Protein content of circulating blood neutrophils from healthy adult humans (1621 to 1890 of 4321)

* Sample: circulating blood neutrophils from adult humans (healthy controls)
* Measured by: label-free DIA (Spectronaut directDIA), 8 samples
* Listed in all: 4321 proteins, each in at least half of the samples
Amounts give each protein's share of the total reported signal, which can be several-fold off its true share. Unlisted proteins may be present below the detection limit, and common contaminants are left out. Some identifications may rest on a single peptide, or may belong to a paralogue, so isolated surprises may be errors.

EIF2S2 (Eukaryotic translation initiation factor 2 subunit 2): 15 ppm; KLC1 (Kinesin light chain 1): 15 ppm; COPE (Coatomer subunit epsilon): 15 ppm; STK38 (Serine/threonine-protein kinase 38): 15 ppm; EIF3D (Eukaryotic translation initiation factor 3 subunit D): 15 ppm; PRPF40A (Pre-mRNA-processing factor 40 homolog A): 15 ppm; AHSA1 (Activator of 90 kDa heat shock protein ATPase homolog 1): 15 ppm; STX11 (Syntaxin-11): 15 ppm; SNX18 (Sorting nexin-18): 15 ppm; SNRPF (Small nuclear ribonucleoprotein F): 15 ppm; VPS26B (Vacuolar protein sorting-associated protein 26B): 15 ppm; PCNA (Proliferating cell nuclear antigen): 15 ppm; MLKL (Mixed lineage kinase domain-like protein): 15 ppm; CD46 (Membrane cofactor protein): 15 ppm; ATP1B3 (Sodium/potassium-transporting ATPase subunit beta-3): 15 ppm; NUCB2 (Nucleobindin-2): 15 ppm; USP9X (Ubiquitin carboxyl-terminal hydrolase 9X): 15 ppm; ACP3 (Prostatic acid phosphatase): 15 ppm; BACC1 (BPTF-associated chromatin complex component 1): 15 ppm; PDLIM2 (PDZ and LIM domain protein 2): 15 ppm; UBE2M (NEDD8-conjugating enzyme Ubc12): 15 ppm; CMPK1 (UMP-CMP kinase): 15 ppm; RPL31 (Large ribosomal subunit protein eL31): 15 ppm; CPSF6 (Cleavage and polyadenylation specificity factor subunit 6): 15 ppm; DPYD (Dihydropyrimidine dehydrogenase [NADP(+)]): 15 ppm.
GBA1 (Lysosomal acid glucosylceramidase): 15 ppm; SNRPGP15/SNRPG (Putative small nuclear ribonucleoprotein G-like protein 15): 15 ppm; ITSN2 (Intersectin-2): 15 ppm; CYBRD1 (Plasma membrane ascorbate-dependent reductase CYBRD1): 15 ppm; LITAF (Lipopolysaccharide-induced tumor necrosis factor-alpha factor): 15 ppm; ATP13A1 (Endoplasmic reticulum transmembrane helix translocase): 15 ppm; TSPAN14 (Tetraspanin-14): 15 ppm; DNAJC8 (DnaJ homolog subfamily C member 8): 15 ppm; UBE2D1 (Ubiquitin-conjugating enzyme E2 D1): 15 ppm; RAD50 (DNA repair protein RAD50): 15 ppm; GMPPA (Mannose-1-phosphate guanylyltransferase regulatory subunit alpha): 15 ppm; TBC1D13 (TBC1 domain family member 13): 15 ppm; PSMD14 (26S proteasome non-ATPase regulatory subunit 14): 15 ppm; EXOC2 (Exocyst complex component 2): 15 ppm; LRRC59 (Leucine-rich repeat-containing protein 59): 15 ppm; HERC4 (Probable E3 ubiquitin-protein ligase HERC4): 14 ppm; GFUS (GDP-L-fucose synthase): 14 ppm; SH3GLB2 (Endophilin-B2): 14 ppm; ALG9 (Alpha-1,2-mannosyltransferase ALG9): 14 ppm; ARAF (Serine/threonine-protein kinase A-Raf): 14 ppm; EXOC7 (Exocyst complex component 7): 14 ppm; DSTN (Destrin): 14 ppm; TXNDC5 (Thioredoxin domain-containing protein 5): 14 ppm; LSM2 (U6 snRNA-associated Sm-like protein LSm2): 14 ppm; PRPSAP2 (Phosphoribosyl pyrophosphate synthase-associated protein 2): 14 ppm.
CASP4 (Caspase-4): 14 ppm; NACA (Nascent polypeptide-associated complex subunit alpha, muscle-specific form): 14 ppm; VKORC1 (Vitamin K epoxide reductase complex subunit 1): 14 ppm; CLTB (Clathrin light chain B): 14 ppm; PLAA (Phospholipase A-2-activating protein): 14 ppm; RBM12 (RNA-binding protein 12): 14 ppm; ABR (Active breakpoint cluster region-related protein): 14 ppm; WDR37 (WD repeat-containing protein 37): 14 ppm; TPM4 (Tropomyosin alpha-4 chain): 14 ppm; RELA (Transcription factor p65): 14 ppm; GSPT1 (Eukaryotic peptide chain release factor GTP-binding subunit ERF3A): 14 ppm; EIF5 (Eukaryotic translation initiation factor 5): 14 ppm; SSR4 (Translocon-associated protein subunit delta): 14 ppm; TXNIP (Thioredoxin-interacting protein): 14 ppm; IFI30 (Gamma-interferon-inducible lysosomal thiol reductase): 14 ppm; KIF1B (Kinesin-like protein KIF1B): 14 ppm; RBBP7 (Histone-binding protein RBBP7): 14 ppm; SKP1 (S-phase kinase-associated protein 1): 14 ppm; FNTA (Protein farnesyltransferase/geranylgeranyltransferase type-1 subunit alpha): 14 ppm; PRPF38B (Pre-mRNA-splicing factor 38B): 14 ppm; CSNK2B (Casein kinase II subunit beta): 14 ppm; RAP1GAP2 (Rap1 GTPase-activating protein 2): 14 ppm; RPL15 (Large ribosomal subunit protein eL15): 14 ppm; LANCL1 (Glutathione S-transferase LANCL1): 14 ppm; ALPL (Alkaline phosphatase, tissue-nonspecific isozyme): 14 ppm.
CAMKK2 (Calcium/calmodulin-dependent protein kinase kinase 2): 14 ppm; RPL38 (Large ribosomal subunit protein eL38): 14 ppm; LNPEP (Leucyl-cystinyl aminopeptidase): 14 ppm; PGP (Glycerol-3-phosphate phosphatase): 14 ppm; VPS39 (Vam6/Vps39-like protein): 14 ppm; YKT6 (Synaptobrevin homolog YKT6): 14 ppm; SRRM1 (Serine/arginine repetitive matrix protein 1): 14 ppm; SERPINB2 (Plasminogen activator inhibitor 2): 14 ppm; SRSF9 (Serine/arginine-rich splicing factor 9): 14 ppm; PPIAL4C (Peptidyl-prolyl cis-trans isomerase A-like 4C): 14 ppm; NPLOC4 (Nuclear protein localization protein 4 homolog): 14 ppm; EIF3M (Eukaryotic translation initiation factor 3 subunit M): 14 ppm; PITPNA (Phosphatidylinositol transfer protein alpha isoform): 14 ppm; PREB (Guanine nucleotide-exchange factor SEC12): 14 ppm; PEAK3 (Protein PEAK3): 13 ppm; BTF3L4 (Transcription factor BTF3 homolog 4): 13 ppm; PLD3 (5'-3' exonuclease PLD3): 13 ppm; CA2 (Carbonic anhydrase 2): 13 ppm; H2AC18 (Histone H2A type 2-A): 13 ppm; RER1 (Protein RER1): 13 ppm; PHPT1 (14 kDa phosphohistidine phosphatase): 13 ppm; NAE1 (NEDD8-activating enzyme E1 regulatory subunit): 13 ppm; GAR1 (H/ACA ribonucleoprotein complex subunit 1): 13 ppm; NHLRC3 (NHL repeat-containing protein 3): 13 ppm; EIF3H (Eukaryotic translation initiation factor 3 subunit H): 13 ppm.
WDFY4 (WD repeat- and FYVE domain-containing protein 4): 13 ppm; FAM120A (Constitutive coactivator of PPAR-gamma-like protein 1): 13 ppm; LPCAT3 (Lysophospholipid acyltransferase 5): 13 ppm; PSMB10 (Proteasome subunit beta type-10): 13 ppm; SUMO1 (Small ubiquitin-related modifier 1): 13 ppm; ABHD16A (Phosphatidylserine lipase ABHD16A): 13 ppm; UFC1 (Ubiquitin-fold modifier-conjugating enzyme 1): 13 ppm; CASP8 (Caspase-8): 13 ppm; SUGT1 (Protein SGT1 homolog): 13 ppm; AGA (N(4)-(beta-N-acetylglucosaminyl)-L-asparaginase): 13 ppm; RPL28 (Large ribosomal subunit protein eL28): 13 ppm; TIPRL (TIP41-like protein): 13 ppm; MGST3 (Glutathione S-transferase 3, mitochondrial): 13 ppm; CERT1 (Ceramide transfer protein): 13 ppm; EHD4 (EH domain-containing protein 4): 13 ppm; RTRAF (RNA transcription, translation and transport factor protein): 13 ppm; LSM4 (U6 snRNA-associated Sm-like protein LSm4): 13 ppm; ALDH3A2 (Aldehyde dehydrogenase family 3 member A2): 13 ppm; CDC5L (Cell division cycle 5-like protein): 13 ppm; GATD3 (Glutamine amidotransferase-like class 1 domain-containing protein 3, mitochondrial): 13 ppm; XRN2 (5'-3' exoribonuclease 2): 13 ppm; GOLGA7 (Golgin subfamily A member 7): 13 ppm; PGRMC1 (Membrane-associated progesterone receptor component 1): 13 ppm; COASY (Bifunctional coenzyme A synthase): 13 ppm; BRD4 (Bromodomain-containing protein 4): 13 ppm.
HMOX2 (Heme oxygenase 2): 13 ppm; QDPR (Dihydropteridine reductase): 13 ppm; BRI3 (Membrane protein BRI3): 13 ppm; EXOC3 (Exocyst complex component 3): 13 ppm; RBP7 (Retinoid-binding protein 7): 13 ppm; NUP153 (Nuclear pore complex protein Nup153): 13 ppm; NIT1 (Deaminated glutathione amidase): 13 ppm; MTOR (Serine/threonine-protein kinase mTOR): 13 ppm; BLMH (Bleomycin hydrolase): 13 ppm; NME1 (Nucleoside diphosphate kinase A): 13 ppm; ACADS (Short-chain specific acyl-CoA dehydrogenase, mitochondrial): 13 ppm; UFL1 (E3 UFM1-protein ligase 1): 13 ppm; IL18 (Interleukin-18): 13 ppm; RPS23 (Small ribosomal subunit protein uS12): 13 ppm; SNX5 (Sorting nexin-5): 13 ppm; FAU (Ubiquitin-like FUBI-ribosomal protein eS30 fusion protein): 13 ppm; OPA1 (Dynamin-like GTPase OPA1, mitochondrial): 13 ppm; PHKG2 (Phosphorylase b kinase gamma catalytic chain, liver/testis isoform): 13 ppm; ADGRE2 (Adhesion G protein-coupled receptor E2): 13 ppm; DNAJA1 (DnaJ homolog subfamily A member 1): 13 ppm; SON (Protein SON): 13 ppm; LSM6 (U6 snRNA-associated Sm-like protein LSm6): 13 ppm; TUBG1 (Tubulin gamma-1 chain): 13 ppm; DDI2 (Protein DDI1 homolog 2): 13 ppm; ERBIN (Erbin): 13 ppm.
EXOC4 (Exocyst complex component 4): 13 ppm; AIMP1 (Aminoacyl tRNA synthase complex-interacting multifunctional protein 1): 12 ppm; ATP6V1D (V-type proton ATPase subunit D): 12 ppm; PDS5A (Sister chromatid cohesion protein PDS5 homolog A): 12 ppm; PPID (Peptidyl-prolyl cis-trans isomerase D): 12 ppm; RPL13 (Large ribosomal subunit protein eL13): 12 ppm; ARFGEF1 (Brefeldin A-inhibited guanine nucleotide-exchange protein 1): 12 ppm; HNRNPA0 (Heterogeneous nuclear ribonucleoprotein A0): 12 ppm; FAM98B (Protein FAM98B): 12 ppm; DNAJB1 (DnaJ homolog subfamily B member 1): 12 ppm; PIGS (GPI-anchor transamidase component PIGS): 12 ppm; IMPA2 (Inositol monophosphatase 2): 12 ppm; INTS2 (Integrator complex subunit 2): 12 ppm; TP53I11 (Tumor protein p53-inducible protein 11): 12 ppm; MESD (LRP chaperone MESD): 12 ppm; PFAS (Phosphoribosylformylglycinamidine synthase): 12 ppm; HLA-E (HLA class I histocompatibility antigen, alpha chain E): 12 ppm; SIRPB1 (Signal-regulatory protein beta-1): 12 ppm; ARHGAP15 (Rho GTPase-activating protein 15): 12 ppm; PNN (Pinin): 12 ppm; DAGLB (Diacylglycerol lipase-beta): 12 ppm; ARRB1 (Beta-arrestin-1): 12 ppm; MEMO1 (Protein MEMO1): 12 ppm; OGT (UDP-N-acetylglucosamine--peptide N-acetylglucosaminyltransferase 110 kDa subunit): 12 ppm; CARHSP1 (Calcium-regulated heat-stable protein 1): 12 ppm.
MAP4K4 (Mitogen-activated protein kinase kinase kinase kinase 4): 12 ppm; MAVS (Mitochondrial antiviral-signaling protein): 12 ppm; BPNT1 (3'(2'),5'-bisphosphate nucleotidase 1): 12 ppm; SDHB (Succinate dehydrogenase [ubiquinone] iron-sulfur subunit, mitochondrial): 12 ppm; HOOK3 (Protein Hook homolog 3): 12 ppm; TBC1D2B (TBC1 domain family member 2B): 12 ppm; ABCF1 (ATP-binding cassette sub-family F member 1): 12 ppm; RPL34 (Large ribosomal subunit protein eL34): 12 ppm; ECPAS (Proteasome adapter and scaffold protein ECM29): 12 ppm; ABHD10 (Palmitoyl-protein thioesterase ABHD10, mitochondrial): 12 ppm; NDUFV1 (NADH dehydrogenase [ubiquinone] flavoprotein 1, mitochondrial): 12 ppm; AGTPBP1 (Cytosolic carboxypeptidase 1): 12 ppm; IGLC2/IGLC3 (Immunoglobulin lambda constant 2): 12 ppm; ERH (Enhancer of rudimentary homolog): 12 ppm; TANGO2 (Transport and Golgi organization protein 2 homolog): 12 ppm; PPP1R3D (Protein phosphatase 1 regulatory subunit 3D): 12 ppm; TRAPPC4 (Trafficking protein particle complex subunit 4): 12 ppm; RALGAPA2 (Ral GTPase-activating protein subunit alpha-2): 12 ppm; KPNA4 (Importin subunit alpha-3): 12 ppm; IKBKB (Inhibitor of nuclear factor kappa-B kinase subunit beta): 12 ppm; RANGAP1 (Ran GTPase-activating protein 1): 12 ppm; HS1BP3 (HCLS1-binding protein 3): 12 ppm; WDR44 (WD repeat-containing protein 44): 12 ppm; SP100 (Nuclear autoantigen Sp-100): 12 ppm; LILRA6 (Leukocyte immunoglobulin-like receptor subfamily A member 6): 12 ppm.
PBXIP1 (Pre-B-cell leukemia transcription factor-interacting protein 1): 12 ppm; ENPP4 (Bis(5'-adenosyl)-triphosphatase ENPP4): 12 ppm; FGA (Fibrinogen alpha chain): 12 ppm; DIP2B (Disco-interacting protein 2 homolog B): 12 ppm; GPS1 (COP9 signalosome complex subunit 1): 12 ppm; NRBF2 (Nuclear receptor-binding factor 2): 12 ppm; VAC14 (Protein VAC14 homolog): 12 ppm; MAGT1 (Dolichyl-diphosphooligosaccharide--protein glycosyltransferase subunit MAGT1): 12 ppm; RPL35 (Large ribosomal subunit protein uL29): 12 ppm; UFD1 (Ubiquitin recognition factor in ER-associated degradation protein 1): 12 ppm; SHMT1 (Serine hydroxymethyltransferase, cytosolic): 12 ppm; GCN1 (Stalled ribosome sensor GCN1): 12 ppm; CCDC93 (Coiled-coil domain-containing protein 93): 12 ppm; COPS5 (COP9 signalosome complex subunit 5): 11 ppm; FHIP2A (FHF complex subunit HOOK interacting protein 2A): 11 ppm; PSMF1 (Proteasome inhibitor PI31 subunit): 11 ppm; PDLIM5 (PDZ and LIM domain protein 5): 11 ppm; DHRS1 (Dehydrogenase/reductase SDR family member 1): 11 ppm; LILRA2 (Leukocyte immunoglobulin-like receptor subfamily A member 2): 11 ppm; DDX19B (ATP-dependent RNA helicase DDX19B): 11 ppm; OGA (Protein O-GlcNAcase): 11 ppm; CDS2 (Phosphatidate cytidylyltransferase 2): 11 ppm; ELMOD2 (ELMO domain-containing protein 2): 11 ppm; RAB33A (Ras-related protein Rab-33A): 11 ppm; TFAM (Transcription factor A, mitochondrial): 11 ppm.
BDH1 (D-beta-hydroxybutyrate dehydrogenase, mitochondrial): 11 ppm; SMS (Spermine synthase): 11 ppm; PDAP1 (28 kDa heat- and acid-stable phosphoprotein): 11 ppm; SRPRA (Signal recognition particle receptor subunit alpha): 11 ppm; PRKACA (cAMP-dependent protein kinase catalytic subunit alpha): 11 ppm; TRIP12 (E3 ubiquitin-protein ligase TRIP12): 11 ppm; PCYT1A (Choline-phosphate cytidylyltransferase A): 11 ppm; PPP4R1 (Serine/threonine-protein phosphatase 4 regulatory subunit 1): 11 ppm; DCUN1D1 (DCN1-like protein 1): 11 ppm; ANO6 (Anoctamin-6): 11 ppm; ECI1 (Enoyl-CoA delta isomerase 1, mitochondrial): 11 ppm; RECQL (ATP-dependent DNA helicase Q1): 11 ppm; SEC61A1 (Protein transport protein Sec61 subunit alpha isoform 1): 11 ppm; IPO7 (Importin-7): 11 ppm; MPP1 (55 kDa erythrocyte membrane protein): 11 ppm; TMED4 (Transmembrane emp24 domain-containing protein 4): 11 ppm; CUL2 (Cullin-2): 11 ppm; EMB (Embigin): 11 ppm; PPWD1 (Peptidylprolyl isomerase domain and WD repeat-containing protein 1): 11 ppm; ACO1 (Cytoplasmic aconitate hydratase): 11 ppm; SLC25A40 (Mitochondrial glutathione transporter SLC25A40): 11 ppm; HAGH (Hydroxyacylglutathione hydrolase, mitochondrial): 11 ppm; RIC8A (Chaperone Ric-8A): 11 ppm; RPA2 (Replication protein A 32 kDa subunit): 11 ppm; TMOD4 (Tropomodulin-4): 11 ppm, seen in 7 of 8.
UQCRB (Cytochrome b-c1 complex subunit 7): 11 ppm; RPS24 (Small ribosomal subunit protein eS24): 11 ppm; ENSA (Alpha-endosulfine): 11 ppm; CEMIP2 (Cell surface hyaluronidase CEMIP2): 11 ppm; GPX4 (Phospholipid hydroperoxide glutathione peroxidase GPX4): 11 ppm; HSP90AA4P (Putative heat shock protein HSP 90-alpha A4): 11 ppm; SPG21 (Maspardin): 11 ppm; VPS13C (Intermembrane lipid transfer protein VPS13C): 11 ppm; CYC1 (Cytochrome c1, heme protein, mitochondrial): 11 ppm; PSMB7 (Proteasome subunit beta type-7): 11 ppm; ATP5F1D (ATP synthase F(1) complex subunit delta, mitochondrial): 11 ppm; IPCEF1 (Interactor protein for cytohesin exchange factors 1): 11 ppm; IGKC (Immunoglobulin kappa constant): 11 ppm; UBASH3B (Ubiquitin-associated and SH3 domain-containing protein B): 11 ppm; NUP62 (Nuclear pore glycoprotein p62): 11 ppm; MAT2A (S-adenosylmethionine synthase isoform type-2): 11 ppm; ITPR2 (Inositol 1,4,5-trisphosphate-gated calcium channel ITPR2): 11 ppm; RHEB (GTP-binding protein Rheb): 11 ppm; NUP107 (Nuclear pore complex protein Nup107): 11 ppm; SUPT5H (Transcription elongation factor SPT5): 11 ppm.